# Syntaxin-1A (STX1A), Sus scrofa

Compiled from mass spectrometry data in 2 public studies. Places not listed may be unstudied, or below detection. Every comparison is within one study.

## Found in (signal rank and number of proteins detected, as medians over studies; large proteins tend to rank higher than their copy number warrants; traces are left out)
caudate nucleus | rank 470 of 5100 (1 study)
cerebral cortex | rank 450 of 4600 (1 study)
pituitary gland | rank 4100 of 6400 (1 study)